# Rattus norvegicus Slc35a5 – Solute carrier family 35, member A5

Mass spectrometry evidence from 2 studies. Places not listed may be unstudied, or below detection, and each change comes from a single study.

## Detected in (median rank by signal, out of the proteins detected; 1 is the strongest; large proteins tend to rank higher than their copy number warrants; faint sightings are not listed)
- INS-1E cells	#5400 of 10000 (1 study)

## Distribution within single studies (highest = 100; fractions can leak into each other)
- fractions of INS-1E cells: membranes 100, whole 48, nucleus 30

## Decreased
- membrane-enriched fraction of rat L6 myoblast cell line differentiated into myotubes; 3 days of differentiation vs undifferentiated myoblasts: 2.2-fold (n=3)
- membrane-enriched fraction of rat L6 myoblast cell line differentiated into myotubes; 7-day myotubes vs undifferentiated myoblasts: 3.1-fold (n=3)

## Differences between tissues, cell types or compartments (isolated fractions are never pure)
- Rattus norvegicus INS-1E cells; membrane fraction vs total lysate: 1.7-fold higher (n=3)